# Coiled-coil domain-containing protein 181 (CCDC181) in Homo sapiens

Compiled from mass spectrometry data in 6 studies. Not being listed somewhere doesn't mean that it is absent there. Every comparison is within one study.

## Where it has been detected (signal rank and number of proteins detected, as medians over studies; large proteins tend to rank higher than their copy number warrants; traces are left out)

• bronchoalveolar lavage fluid: no. 1100 of 4600 (1 study)
• nasal epithelium ALI culture: no. 1500 of 4300 (1 study)
• nasal epithelium ALI culture (Homo sapiens with Severe acute respiratory syndrome coronavirus 2): no. 1500 of 4300 (1 study)
• bronchial epithelial cells: no. 2600 of 3700 (1 study)
• cardiac endothelial cells: no. 4700 of 8400 (1 study)
• aortic endothelial cells: no. 5000 of 8600 (1 study)
• brain endothelial cells: no. 5100 of 8500 (1 study)
• HUVEC: no. 5400 of 8500 (1 study)
• blood outgrowth endothelial cells: no. 5600 of 8300 (1 study)
• lung endothelial cells: no. 5800 of 8500 (1 study)

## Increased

• human HEK293T cells | MG132 vs DMSO in complete medium | 1.9× (n=4)

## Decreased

• early-stage non-small cell lung cancer tumours | large cell carcinoma vs adenocarcinoma | 1.5× (n=22)